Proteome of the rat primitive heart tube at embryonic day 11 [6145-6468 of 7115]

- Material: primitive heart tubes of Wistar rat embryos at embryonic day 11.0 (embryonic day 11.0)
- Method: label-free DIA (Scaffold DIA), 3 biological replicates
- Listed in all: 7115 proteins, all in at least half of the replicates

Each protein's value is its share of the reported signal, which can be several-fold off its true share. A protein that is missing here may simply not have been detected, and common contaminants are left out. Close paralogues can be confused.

- Metap1d – Methionine aminopeptidase [G3V670]  1.5 ppm
- Mfap2 – Microfibril-associated protein 2 [D3Z952]  1.5 ppm
- Topors – TOP1-binding arginine/serine-rich protein, E3 ubiquitin ligase [D3ZZE0]  1.5 ppm
- Def6 – DEF6 guanine nucleotide exchange factor [D3ZCK4]  1.5 ppm
- Nova2 – NOVA alternative-splicing regulator 2 [F1M4H5]  1.5 ppm
- Kdm6b – Lysine demethylase 6B [G3V9U4]  1.5 ppm
- Galns – N-acetylgalactosamine-6-sulfatase [Q32KJ6]  1.5 ppm
- Plcd3 – Phosphoinositide phospholipase C [D4A978]  1.5 ppm
- Fpgt – Fucose-1-phosphate guanylyltransferase [A0A0G2K0C0]  1.5 ppm
- Anlnl1 – Anillin, actin binding protein-like 1 [M0R9N8]  1.5 ppm
- Mis12 – Protein MIS12 homolog [Q7TQ72]  1.5 ppm
- Ccn1 – CCN family member 1 [Q9ES72]  1.5 ppm
- Cmtr2 – Cap-specific mRNA (nucleoside-2'-O-)-methyltransferase 2 [D3Z980]  1.5 ppm
- Alg3 – Dol-P-Man:Man(5)GlcNAc(2)-PP-Dol alpha-1,3-mannosyltransferase [F1M8K7]  1.5 ppm
- Acox3 – Peroxisomal acyl-coenzyme A oxidase 3 [Q63448]  1.5 ppm
- Ifit1bl – Interferon-induced protein with tetratricopeptide repeats 1B-like [A0A096MJ38]  1.5 ppm
- Commd9 – COMM domain containing 9, isoform CRA_a [Q3MIE7]  1.5 ppm
- Fra10ac1 – Protein FRA10AC1 homolog [Q5FVF1]  1.5 ppm
- Arhgef10l – Rho guanine nucleotide exchange factor 10-like [M0RBM9]  1.5 ppm
- Aspm – Assembly factor for spindle microtubules [D3ZZQ1]  1.5 ppm
- Hand2 – Heart- and neural crest derivatives-expressed protein 2 [P61295]  1.5 ppm
- Hacl1 – 2-hydroxyacyl-CoA lyase 1 [Q8CHM7]  1.5 ppm
- Sord – Sorbitol dehydrogenase [P27867]  1.5 ppm
- Ngly1 – Peptide-N(4)-(N-acetyl-beta-glucosaminyl)asparagine amidase [Q5XI55]  1.5 ppm
- Hyal2 – Hyaluronidase-2 [Q9Z2Q3]  1.5 ppm
- Nfat5 – Nuclear factor of activated T-cells 5 [D3ZGB1]  1.5 ppm
- Kbtbd8 – Kelch repeat and BTB domain-containing protein 8 [B1H285]  1.5 ppm
- Zfp217 – Zinc finger protein 217 [D4AB75]  1.5 ppm
- Sap30 – Sin3A-associated protein 30 [D3ZC08]  1.4 ppm
- Sec14l1 – SEC14-like lipid-binding 1 [D3ZKG3]  1.4 ppm
- Nif3l1 – NIF3-like protein 1 [Q4V7D6]  1.4 ppm
- Eogt – EGF domain-specific O-linked N-acetylglucosamine transferase [Q5NDL0]  1.4 ppm
- Sema3a – Semaphorin-3A [Q63548]  1.4 ppm
- Cabin1 – Calcineurin-binding protein cabin-1 [O88480]  1.4 ppm
- Alms1 – ALMS1, centrosome and basal body-associated protein [F1LVG9]  1.4 ppm
- Usp42 – Ubiquitin carboxyl-terminal hydrolase 42 [D3ZU96]  1.4 ppm
- Ep300 – E1A binding protein p300, isoform CRA_b [A0A0G2QC09]  1.4 ppm
- Glce – Heparosan-N-sulfate-glucuronate 5-epimerase [D3ZIK0]  1.4 ppm
- Bnip2 – BCL2-interacting protein 2 [A0A0G2K1P3]  1.4 ppm
- Gins3 – DNA replication complex GINS protein PSF3 [D3Z9I4]  1.4 ppm
- Gins1 – GINS complex subunit 1 [B2RZ16]  1.4 ppm
- Stx2 – Syntaxin-2 [P50279]  1.4 ppm
- Tor1aip2 – Torsin-1A-interacting protein 2 [Q6P752]  1.4 ppm
- Meis3 – Meis homeobox 3 [D4A9U2]  1.4 ppm
- Zcchc4 – rRNA N(6)-adenosine-methyltransferase ZCCHC4 [D3ZV31]  1.4 ppm
- Rab11fip5 – RAB11 family-interacting protein 5 [A0A0G2K1W1]  1.4 ppm
- Dapk1 – Non-specific serine/threonine protein kinase [A0A0G2K5V8]  1.4 ppm
- Prf1 – Perforin-1 [P35763]  1.4 ppm
- Rttn – Rotatin [D3ZS92]  1.4 ppm
- Vamp2 – Vesicle-associated membrane protein 2 [P63045]  1.4 ppm
- Mocs1 – GTP 3',8-cyclase [D3ZVG1]  1.4 ppm
- Rftn1 – Raftlin lipid raft linker 1 [G3V7I2]  1.4 ppm
- Robo1 – Roundabout homolog 1 [O55005]  1.4 ppm
- Thap11 – THAP domain containing 11 (Predicted) [D3ZHX2]  1.4 ppm
- Eif4ebp2 – Eukaryotic translation initiation factor 4E binding protein 2, isoform CRA_b [Q497A9]  1.4 ppm
- Nqo2 – Ribosyldihydronicotinamide dehydrogenase [quinone] [Q6AY80]  1.4 ppm
- Sall2 – Sal-like 2 (Drosophila) (Predicted) [D4ADE6]  1.4 ppm
- Arnt – Aryl hydrocarbon receptor nuclear translocator [P41739]  1.4 ppm
- Ring1 – E3 ubiquitin-protein ligase RING1 [Q6MGB6]  1.4 ppm
- Pisd – Phosphatidylserine decarboxylase proenzyme, mitochondrial [D3ZAW2]  1.4 ppm
- Pdgfra – Platelet-derived growth factor receptor alpha [P20786]  1.4 ppm
- Adgrg6 – Adhesion G protein-coupled receptor G6 [A0A0G2JST1]  1.4 ppm
- Dusp12 – Dual specificity protein phosphatase 12 [Q9JIM4]  1.4 ppm
- Fmnl2 – Formin-like 2 [A0A0G2K132]  1.4 ppm
- Ppp1r37 – Protein phosphatase 1 regulatory subunit 37 [B2RYF1]  1.4 ppm
- Psen2 – Presenilin-2 [O88777]  1.4 ppm
- Cep78 – Centrosomal protein 78 [F1LP29]  1.4 ppm
- Zcchc9 – Zinc finger CCHC-type-containing 9 [Q5XII6]  1.4 ppm
- Haspin – Non-specific serine/threonine protein kinase [M0RBT0]  1.4 ppm
- Cdc42bpg – Non-specific serine/threonine protein kinase [D3Z837]  1.4 ppm
- Nf2 – Merlin [Q63648]  1.4 ppm
- Glod5 – Glyoxalase domain-containing 5 [D3Z9B0]  1.4 ppm
- LOC100360380 – Zinc finger protein 457-like [A0A0G2KA56]  1.4 ppm
- Zdhhc17 – Palmitoyltransferase ZDHHC17 [E9PTT0]  1.4 ppm
- Zmat3 – Zinc finger matrin-type protein 3 [O08781]  1.4 ppm
- Slc15a4 – Solute carrier family 15 member 4 [O09014]  1.4 ppm
- Itprip – Inositol 1,4,5-trisphosphate receptor-interacting protein [A0A096MJ54]  1.4 ppm
- Myl1 – Myosin light chain 1/3, skeletal muscle isoform [P02600]  1.4 ppm
- Pafah1b3 – Platelet-activating factor acetylhydrolase IB subunit alpha1 [O35263]  1.4 ppm
- Hsd17b7 – 3-keto-steroid reductase/17-beta-hydroxysteroid dehydrogenase 7 [Q62904]  1.4 ppm
- Gas1 – Growth arrest-specific 1 [M0RBH9]  1.4 ppm
- Polrmt – DNA-directed RNA polymerase [D3ZYB6]  1.4 ppm
- Klhl40 – Kelch-like family member 40 [D4AA43]  1.4 ppm
- Atg9a – Autophagy-related protein 9A [Q5FWU3]  1.4 ppm
- Q4V7D8 – UPF0711 protein C18orf21 homolog  1.4 ppm
- Vangl1 – Vang-like protein [D3ZKC8]  1.4 ppm
- Supt20h – Transcription factor SPT20 homolog [Q66HC7]  1.4 ppm
- Usf2 – Upstream stimulatory factor 2 [Q63665]  1.4 ppm
- Sepsecs – O-phosphoseryl-tRNA(Sec) selenium transferase [B2GV97]  1.4 ppm
- Spint1 – Serine peptidase inhibitor, Kunitz type 1 [Q4V8Q2]  1.4 ppm
- Foxc2 – Forkhead box protein C2 [Q63246]  1.4 ppm
- Cacna2d1 – Voltage-dependent calcium channel subunit alpha-2/delta-1 [P54290]  1.4 ppm
- Sema3c – Semaphorin-3C [F7FHT4]  1.4 ppm
- Npat – Nuclear protein in the AT region (Predicted) [D4A6Y1]  1.4 ppm
- Snap47 – Synaptosomal-associated protein 47 [Q6P6S0]  1.4 ppm
- Bcl2l1 – Bcl-2-like protein 1 [P53563]  1.4 ppm
- Pfkfb1 – 6-phosphofructo-2-kinase/fructose-2,6-bisphosphatase 1 [P07953]  1.4 ppm
- Clk1 – CDC-like kinase 1 [D4ADG3]  1.4 ppm
- Borcs5 – BLOC-1-related complex subunit 5 [B1H257]  1.3 ppm
- Tm2d2 – TM2 domain-containing protein 2 [Q566R2]  1.3 ppm
- Zfp35 – Zinc finger protein 35 [A0A0G2K0T7]  1.3 ppm
- Atn1 – Atrophin-1 [P54258]  1.3 ppm
- Bbs7 – Bardet-Biedl syndrome 7 protein homolog [Q66H90]  1.3 ppm
- Zfand5 – AN1-type zinc finger protein 5 [B5DF11]  1.3 ppm
- RGD1563482 – RGD1563482 protein [F1LWN5]  1.3 ppm
- Fbxw17 – F-box and WD-40 domain protein 17 [D3Z9G1]  1.3 ppm
- Myoz2 – Myozenin 2 [A0A0G2KAQ5]  1.3 ppm
- Oscp1 – Protein OSCP1 [Q4QQS3]  1.3 ppm
- Akt3 – RAC-gamma serine/threonine-protein kinase [Q63484]  1.3 ppm
- Fmnl3 – Formin-like 3 [A0A0G2JXC2]  1.3 ppm
- Aebp2 – AE binding protein 2 (Predicted) [D3ZED3]  1.3 ppm
- Igfals – Insulin-like growth factor-binding protein complex acid labile subunit [P35859]  1.3 ppm
- LOC103694865 – TATA-binding protein-associated factor 2N-like [A0A0G2JWR5]  1.3 ppm
- Ttc38 – Tetratricopeptide repeat protein 38 [D4ACL2]  1.3 ppm
- Eaf1 – ELL associated factor 1 (Predicted) [D4A2G7]  1.3 ppm
- Gtpbp10 – Claudin 12 (Predicted) [D4A3U1]  1.3 ppm
- Slc25a33 – LOC691431 protein [B2RZ89]  1.3 ppm
- Q66H24 – Uncharacterized protein C9orf40 homolog  1.3 ppm
- Tprg1l – Tumor protein p63-regulated gene 1-like protein [A8WCF8]  1.3 ppm
- Gnptab – N-acetylglucosamine-1-phosphate transferase subunits alpha and beta [D3ZKE0]  1.3 ppm
- Rps6kb2 – Ribosomal protein S6 kinase [D4AE24]  1.3 ppm
- Runx1t1 – RUNX1 partner transcriptional co-repressor 1 [A0A0G2K0G0]  1.3 ppm
- O55006 – Protein RoBo-1  1.3 ppm
- Tsen15 – Similar to RIKEN cDNA 5730449L18 (Predicted), isoform CRA_a [A0A0G2K1V3]  1.3 ppm
- Coq8b – Atypical kinase COQ8B, mitochondrial [Q6AY19]  1.3 ppm
- Psmd10 – 26S proteasome non-ATPase regulatory subunit 10 [Q9Z2X3]  1.3 ppm
- Tmeff1 – Tomoregulin-1 [Q9QYV1]  1.3 ppm
- Cachd1 – Cache domain-containing 1 [D4ADK4]  1.3 ppm
- Caap1 – Caspase activity and apoptosis inhibitor 1 [G3V6Y7]  1.3 ppm
- Zbtb2 – Zinc finger and BTB domain containing 2 (Predicted) [D4ABS0]  1.3 ppm
- Malt1 – MALT1 paracaspase [D4A980]  1.3 ppm
- Zhx2 – Zinc fingers and homeoboxes protein 2 [Q80VX4]  1.3 ppm
- Lsm11 – LSM11, U7 small nuclear RNA-associated [B0BNI4]  1.3 ppm
- Btbd2 – BTB domain-containing 2 [F1M311]  1.3 ppm
- Wdr53 – Similar to WD repeat domain 53 (Predicted), isoform CRA_a [D4ADI9]  1.3 ppm
- Grpel2 – GrpE protein homolog [D4A676]  1.3 ppm
- Ncoa1 – Nuclear receptor coactivator [D4A3Q3]  1.3 ppm
- Dennd6a – DENN domain-containing 6A [D4A544]  1.3 ppm
- Lcat – Phosphatidylcholine-sterol acyltransferase [P18424]  1.3 ppm
- Tti2 – TELO2-interacting protein 2 [Q66H56]  1.3 ppm
- Atg13 – Autophagy-related protein 13 [D3ZA45]  1.3 ppm
- Rad18 – RING-type E3 ubiquitin transferase RAD18 [A0JPN0]  1.3 ppm
- Trpc4ap – Transient receptor potential cation channel, subfamily C, member 4 associated protein, isoform CRA_a [B2RYF4]  1.3 ppm
- Calcrl – Calcitonin gene-related peptide type 1 receptor [Q63118]  1.3 ppm
- Axin1 – Axin-1 [O70239]  1.3 ppm
- Cers5 – Ceramide synthase 5 [D4AA91]  1.3 ppm
- Fkbp7 – Peptidylprolyl isomerase [D3Z9M5]  1.3 ppm
- B4galt4 – Beta-1,4-galactosyltransferase 4 [Q66HH1]  1.3 ppm
- Limk2 – LIM domain kinase 2 [P53670]  1.3 ppm
- Capn5 – Calpain-5 [Q8R4C0]  1.2 ppm
- Arid4a – AT-rich interaction domain 4A [A0A0G2K094]  1.2 ppm
- Pcnx3 – Pecanex-like protein [D3ZSQ1]  1.2 ppm
- Sgtb – Small glutamine-rich tetratricopeptide repeat-containing protein beta [Q80W98]  1.2 ppm
- Stard3 – START domain-containing protein 3 [Q5U2T5]  1.2 ppm
- Shkbp1 – SH3KBP1-binding protein 1 [P0C5J9]  1.2 ppm
- Kit – Mast/stem cell growth factor receptor [Q63116]  1.2 ppm
- Atf6b – Activating transcription factor 6 beta [Q4G097]  1.2 ppm
- Ints6l – Integrator complex subunit 6-like [A0A0G2K0J8]  1.2 ppm
- Nab2 – Ngfi-A binding protein 2, isoform CRA_a [D4A4F4]  1.2 ppm
- Efnb2 – Ephrin B2 [B2B9A9]  1.2 ppm
- Ski – Proto-oncogene c-Ski [A0A0G2K628]  1.2 ppm
- Pptc7 – Protein phosphatase [D4A520]  1.2 ppm
- Pstpip2 – Proline-serine-threonine phosphatase-interacting protein 2 [D3ZA66]  1.2 ppm
- Elavl4 – ELAV-like protein 4 [O09032]  1.2 ppm
- Zfp655 – Zinc finger protein 655 [Q5RKG8]  1.2 ppm
- Rad51b – RAD51 paralog B [A0A0G2JTF1]  1.2 ppm
- Ugt1a6 – UDP-glucuronosyltransferase 1A6 [P08430]  1.2 ppm
- Stx16 – Syntaxin 16 [A0A0G2K528]  1.2 ppm
- Trit1 – tRNA dimethylallyltransferase [D4A175]  1.2 ppm
- Gxylt1 – Glucoside xylosyltransferase 1 [Q6GX83]  1.2 ppm
- Dhdds – Alkyl transferase [Q5U2T2]  1.2 ppm
- Kif1a – Kinesin-like protein KIF1A [F1M4A4]  1.2 ppm
- Itga2 – Integrin subunit alpha 2 [A0A0G2K470]  1.2 ppm
- Cchcr1 – Alpha-helical coiled-coil rod protein [A0A0G2K6P2]  1.2 ppm
- Cct6b – Chaperonin containing Tcp1, subunit 6B (Zeta 2) [Q6AYJ7]  1.2 ppm
- A0A0G2K5L9 – DUF1725 domain-containing protein  1.2 ppm
- Tia1 – RCG56007, isoform CRA_c [Q5PQR7]  1.2 ppm
- Dcxr – L-xylulose reductase [Q920P0]  1.2 ppm
- Zfp451 – Zinc finger protein 451 [G3V7N7]  1.2 ppm
- Tab3 – TGF-beta-activated kinase 1 (MAP3K7)-binding protein 3 [F1M1D2]  1.2 ppm
- Arfrp1 – ADP-ribosylation factor-related protein 1 [Q63055]  1.2 ppm
- Dnajc14 – DnaJ homolog subfamily C member 14 [Q5XIX0]  1.2 ppm
- Rpap2 – RNA polymerase II subunit B1 CTD phosphatase Rpap2 [Q5I0E6]  1.2 ppm
- Brms1 – Breast cancer metastasis-suppressor 1 homolog [Q5M7T3]  1.2 ppm
- Hirip3 – HIRA-interacting protein 3 [E9PSX7]  1.2 ppm
- Jun – Transcription factor Jun [P17325]  1.2 ppm
- Cpped1 – Serine/threonine-protein phosphatase CPPED1 [Q66H71]  1.2 ppm
- Phf8 – PHD finger protein 8 [D4AD31]  1.2 ppm
- Erg – ETS transcription factor ERG [A0A0G2JWE9]  1.2 ppm
- Cntrob – Centrobin, centriole duplication and spindle assembly protein [B2BKY8]  1.2 ppm
- Nek3 – NIMA-related kinase 3 [D3ZTD6]  1.2 ppm
- Six5 – SIX homeobox 5 [A0A0G2K7K3]  1.2 ppm
- Mdm4 – Protein Mdm4 [Q5XIN1]  1.2 ppm
- Ric1 – Protein RIC1 homolog [D4A224]  1.2 ppm
- Plat – Tissue-type plasminogen activator [P19637]  1.2 ppm
- Sufu – Suppressor of fused homolog [Q4V8C6]  1.2 ppm
- B3galt6 – Hexosyltransferase [D3ZQC1]  1.2 ppm
- Mgst1 – Microsomal glutathione S-transferase 1 [P08011]  1.2 ppm
- Fbxw9 – F-box and WD repeat domain-containing 9 [F1MAM1]  1.2 ppm
- Zscan22 – Zinc finger and SCAN domain-containing 22 [D4ADL6]  1.2 ppm
- Borcs6 – BLOC-1-related complex subunit 6 [Q66H43]  1.2 ppm
- Usp32 – Ubiquitinyl hydrolase 1 [A0A0G2K952]  1.2 ppm
- LOC100361907 – Complement factor H-related protein B [A0A0G2JYC4]  1.2 ppm
- Bbs1 – Bardet-Biedl syndrome 1 [D4A4U2]  1.2 ppm
- Pglyrp2 – Peptidoglycan recognition protein 2 [M0R485]  1.2 ppm
- Pcif1 – Phosphorylated CTD-interacting factor 1 [D4A417]  1.2 ppm
- Fbxo38 – F-box protein 38 [D3ZIK8]  1.2 ppm
- Arhgap8 – Rho GTPase-activating protein 8 [Q6AYD8]  1.2 ppm
- Rnf4 – E3 ubiquitin-protein ligase RNF4 [O88846]  1.2 ppm
- Lypla2 – Acyl-protein thioesterase 2 [Q9QYL8]  1.2 ppm
- Zfp444 – Zinc finger protein 444 [D3ZV88]  1.2 ppm
- RGD1563680 – CDAN1-interacting nuclease 1 [D3ZYC4]  1.2 ppm
- Tubb3 – Tubulin beta-3 chain [Q4QRB4]  1.2 ppm
- Gid4 – GID complex subunit 4 [F7ES04]  1.1 ppm
- Prr36 – Proline-rich 36 [D3ZUH5]  1.1 ppm
- Tsc22d1 – TSC22 domain family protein 1 [P62501]  1.1 ppm
- Sgo2 – Shugoshin 2 [D3ZWI4]  1.1 ppm
- Mief2 – Mitochondrial elongation factor 2 [D3ZS35]  1.1 ppm
- Hsf1 – Heat shock transcription factor 1 [F1MAF1]  1.1 ppm
- Rpusd3 – RNA pseudouridine synthase D3 [D4A6T2]  1.1 ppm
- RGD1305178 – Similar to human chromosome 9 open reading frame 78 [A0A096MJX5]  1.1 ppm
- Tnik – TRAF2 and NCK-interacting kinase [A0A0G2K490]  1.1 ppm
- Ppp6r2 – Protein phosphatase 6, regulatory subunit 2 [F1M6T6]  1.1 ppm
- Prickle1 – Prickle-like protein 1 [Q71QF9]  1.1 ppm
- Fbxo11 – F-box only protein 11 [Q7TSL3]  1.1 ppm
- RGD1310429 – Similar to Protein Njmu-R1 [D3ZEJ9]  1.1 ppm
- Pag1 – Phosphoprotein associated with glycosphingolipid-enriched microdomains 1 [Q9JM80]  1.1 ppm
- Metrn – Meteorin [Q5Q0T9]  1.1 ppm
- Mrnip – MRN complex-interacting protein [B2RYM4]  1.1 ppm
- Mthfsd – Methenyltetrahydrofolate synthase domain-containing protein [M0R5E8]  1.1 ppm
- Trim11 – E3 ubiquitin-protein ligase TRIM11 [B1H278]  1.1 ppm
- Oard1 – O-acyl-ADP-ribose deacylase 1 [D3ZRU3]  1.1 ppm
- Akr1b7 – Aldo-keto reductase family 1 member B7 [Q5RJP0]  1.1 ppm
- Coro2b – Coronin [F1LMV9]  1.1 ppm
- Nr3c1 – Glucocorticoid receptor [P06536]  1.1 ppm
- Atp11b – Phospholipid-transporting ATPase [A0A0G2K3P7]  1.1 ppm
- Pigq – Phosphatidylinositol glycan anchor biosynthesis, class Q [Q642B8]  1.1 ppm
- LOC100912399 – Mitogen-activated protein kinase kinase kinase 1-like [D3ZUY5]  1.1 ppm
- Rbms1 – RNA-binding motif, single-stranded-interacting protein 1 [Q5PQP1]  1.1 ppm
- Aass – Alpha-aminoadipic semialdehyde synthase, mitochondrial [A2VCW9]  1.1 ppm
- Zfp28 – Zinc finger protein 28 [D3ZVD4]  1.1 ppm
- F10 – Coagulation factor X [Q63207]  1.1 ppm
- Scnm1 – Sodium channel modifier 1 [D3ZSG1]  1.1 ppm
- Fdx2 – Ferredoxin 2 [D4A8N2]  1.1 ppm
- Rgs10 – Regulator of G-protein signaling 10 [P49806]  1.1 ppm
- Extl3 – Exostoses (Multiple)-like 3, isoform CRA_a [Q9JMA8]  1.1 ppm
- Cnp – 2',3'-cyclic-nucleotide 3'-phosphodiesterase [P13233]  1.1 ppm
- Rc3h2 – RING-type E3 ubiquitin transferase [D3ZBM2]  1.1 ppm
- Msl1 – MSL complex subunit 1 [D3ZBD0]  1.1 ppm
- Tmem119 [B2RYL3]  1.1 ppm
- Brf1 – B-related factor 1 [D4A8W8]  1.1 ppm
- Icam4 – Intercellular adhesion molecule 4, Landsteiner-Wiener blood group [D3ZP29]  1.1 ppm
- Midn – Midnolin [D4AE48]  1.1 ppm
- Stim2 – Stromal interaction molecule 2 [D4A5X1]  1.1 ppm
- Bmp10 – Bone morphogenetic protein 10 [Q4AEG6]  1.1 ppm
- Hand1 – Heart- and neural crest derivatives-expressed protein 1 [P97832]  1.1 ppm
- Lcmt2 – tRNA wybutosine-synthesizing protein 4 [Q5XIA3]  1.1 ppm
- Scd2 – Stearoyl-CoA desaturase 2 [Q6P7B9]  1.1 ppm
- Ccp110 – Centriolar coiled-coil protein 110 [D4A3J9]  1.1 ppm
- Znrd2 – Mammary tumor virus receptor 2, isoform CRA_a [D3ZG88]  1.1 ppm
- Rgs12 – Regulator of G-protein signaling 12 [O08774]  1.1 ppm
- Zer1 – Zyg-11-related, cell cycle regulator [F1LQI6]  1.1 ppm
- Kbtbd6 – Kelch repeat and BTB domain-containing 6 [M0R4Q5]  1.1 ppm
- Zfp518b – Zinc finger protein 518B [D4ABC6]  1.1 ppm
- LOC102555453 – 60S ribosomal protein L12 [M0R4B6]  1.1 ppm
- C17h5orf24 – Similar to human chromosome 5 open reading frame 24 [M0R469]  1.1 ppm
- F8a1 – 40-kDa huntingtin-associated protein [M0RDU0]  1 ppm
- Cd40 – B-cell surface antigen CD40 [Q4QQW2]  1 ppm
- Cecr2 – CECR2, histone acetyl-lysine reader [F1LYI0]  1 ppm
- Oit3 – Oncoprotein-induced transcript 3 protein [Q6V0K7]  1 ppm
- Ror1 – Receptor tyrosine kinase-like orphan receptor 1 [D3ZZ97]  1 ppm
- Rdh13 – Retinol dehydrogenase 13 [D3ZFR9]  1 ppm
- Rab3ip – Rab-3A-interacting protein [Q62739]  1 ppm
- Abcd1 – ATP-binding cassette sub-family D member 1 [D3ZHR2]  1 ppm
- Mus81 – Structure-specific endonuclease subunit MUS81 [Q4KM32]  1 ppm
- Tbc1d20 – TBC1 domain family, member 20 [Q6AXR1]  1 ppm
- Nova1 – RNA-binding protein Nova-1 [Q80WA4]  1 ppm
- Sapcd2 – RCG45912, isoform CRA_b [B0BN66]  1 ppm
- Fam160b2 – Fam160b2 protein [B5DEJ2]  1 ppm
- Gabpb2 – GA-binding protein transcription factor subunit beta 2 [D3ZSD3]  1 ppm
- Rxra – Retinoic acid receptor RXR-alpha [Q05343]  1 ppm
- Mis18bp1 – MIS18-binding protein 1 [A0A0G2JZZ6]  1 ppm
- Scai – Protein SCAI [F1M3P6]  1 ppm
- Pan3 – PAN2-PAN3 deadenylation complex subunit PAN3 [D4ADM2]  1 ppm
- Camk1d – Calcium/calmodulin-dependent protein kinase ID [F1LVR4]  1 ppm
- Lsm10 – LSM10, U7 small nuclear RNA-associated [B2RYU1]  1 ppm
- A0A0G2K5D2 – Ig-like domain-containing protein  1 ppm
- Fam89b – Leucine repeat adapter protein 25 [Q566R4]  1 ppm
- Gimap4 – GTPase IMAP family member 4 [Q8K3K9]  1 ppm
- Zfp358 – Zinc finger protein 358 [D3ZRG3]  1 ppm
- Dmd – Dystrophin [P11530]  1 ppm
- Ankrd49 – Ankrd49 protein [B1WC29]  1 ppm
- Mier3 – MIER family member 3 [A0A0G2JUL8]  1 ppm
- Mroh1 – Maestro heat-like repeat family member 1 [A0A0G2JV05]  1 ppm
- Irak1 – Interleukin-1 receptor-associated kinase 1 [B2RYH5]  1 ppm
- Polr2i – DNA-directed RNA polymerase subunit [D4A531]  1 ppm
- Taf8 – TBP-associated factor 8 [D3ZY89]  1 ppm
- Ambra1 – Autophagy and beclin 1 regulator 1 [F1LNQ2]  1 ppm
- Cdca7 – Cell division cycle-associated protein 7 [Q4KM91]  1 ppm
- Pros1 – Vitamin K-dependent protein S [P53813]  1 ppm
- Thumpd1 – THUMP domain containing 1 [A0A0G2JZB6]  1 ppm
- Ttc21b – Tetratricopeptide repeat domain 21B [D4A333]  1 ppm
- Timmdc1 – Complex I assembly factor TIMMDC1, mitochondrial [Q6AY94]  1 ppm
- Mdm1 – Nuclear protein MDM1 [Q5PQN4]  1 ppm
- Depdc5 – DEP domain-containing 5, GATOR1 subcomplex subunit [A0A0G2K6M8]  1 ppm
- Hmgxb4 – HMG-box-containing 4 [D4A2N0]  1 ppm
- Hecw2 – HECT-type E3 ubiquitin transferase [D4ADD3]  1 ppm
- Nek1 – NIMA-related kinase 1 [D3ZB99]  0.99 ppm
- Asb7 – Ankyrin repeat and SOCS box-containing 7 [D3ZVT6]  0.99 ppm
- Clec16a – C-type lectin domain-containing 16A [A0A0G2KA14]  0.99 ppm
- C2cd2 – C2 calcium-dependent domain-containing 2 [Q6P691]  0.99 ppm
- Rhod – Ras homolog family member D [D4ADM8]  0.99 ppm
- Prkab2 – 5'-AMP-activated protein kinase subunit beta-2 [Q9QZH4]  0.99 ppm
- Smoc1 – SPARC-related modular calcium binding protein 1 [Q6IE50]  0.98 ppm
- Frmd6 – FERM domain-containing protein 6 [Q8VII0]  0.98 ppm
- Mcur1 – Mitochondrial calcium uniporter regulator 1 [D3ZEJ2]  0.98 ppm
- Map3k11 – Mitogen-activated protein kinase kinase kinase 11 [Q66HA1]  0.98 ppm
- Hmces – Abasic site processing protein HMCES [Q5XIJ1]  0.98 ppm
- Nbeal1 – Neurobeachin-like 1 [F1M6V0]  0.98 ppm
- Pyroxd1 – Pyridine nucleotide-disulfide oxidoreductase domain-containing protein 1 [Q68FS6]  0.98 ppm
- Phlpp1 – PH domain leucine-rich repeat protein phosphatase 1 [Q9WTR8]  0.98 ppm
- Srebf2 – Sterol regulatory element-binding protein 2 [Q3T1I5]  0.98 ppm
- Trim2 – Tripartite motif-containing protein 2 [D3ZQG6]  0.97 ppm
- Mgrn1 – E3 ubiquitin-protein ligase MGRN1 [Q5XIQ4]  0.97 ppm